**SCFD2, Sec1 family domain containing 2, Gallus gallus**

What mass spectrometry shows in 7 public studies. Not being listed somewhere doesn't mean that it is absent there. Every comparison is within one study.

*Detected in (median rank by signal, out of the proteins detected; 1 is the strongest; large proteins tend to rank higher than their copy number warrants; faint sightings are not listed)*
DT40 cells  #1700 of 5100 (2 studies, 870 to 2500)
liver  #2200 of 5300 (1 study)
chondrogenic micromass culture  #3000 of 5900 (1 study)
brain  #3300 of 6300 (1 study)
midbrain  #4000 of 5800 (1 study)

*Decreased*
chondrogenic micromass cultures from chicken embryonic limb bud chondroprogenitor cells; day 6 vs day 1 of chondrogenic culture: 1.5x (n=3)

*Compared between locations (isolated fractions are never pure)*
Gallus gallus embryo cells; migrasomes (collagen) vs cell body: 1.3x lower (n=3)